## FXYD6 (FXYD domain-containing ion transport regulator 6) in Macaca fascicularis

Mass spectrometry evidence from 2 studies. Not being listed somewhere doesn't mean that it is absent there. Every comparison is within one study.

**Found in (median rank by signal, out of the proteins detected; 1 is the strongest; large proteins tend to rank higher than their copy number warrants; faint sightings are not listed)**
- cerebral cortex [rank 770 of 5300 (1 study)]
- spinal cord [rank 2400 of 5200 (1 study)]

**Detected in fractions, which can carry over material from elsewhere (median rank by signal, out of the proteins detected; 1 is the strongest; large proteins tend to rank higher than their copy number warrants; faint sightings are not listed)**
- cerebral cortex, synaptosomes [rank 1400 of 7900 (1 study)]